**Protein HIRA homolog (Hira) in Drosophila melanogaster [O17468]**

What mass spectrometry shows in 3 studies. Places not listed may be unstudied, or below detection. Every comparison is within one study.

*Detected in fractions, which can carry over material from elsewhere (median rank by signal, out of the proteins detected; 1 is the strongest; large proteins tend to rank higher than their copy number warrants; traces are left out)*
embryo, nucleus | rank 950 of 3600 (1 study)

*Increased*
Fl(2)d knockdown vs lacZ control knockdown [Drosophila S2R+ cells]: quantified only in Fl(2)d knockdown (n=4)

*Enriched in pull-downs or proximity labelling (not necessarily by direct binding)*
Nanos-GFP pull-down vs GFP alone [anti-GFP pull-downs from ovaries of transgenic Drosophila melanogaster flies]: quantified only in Nanos (n=3)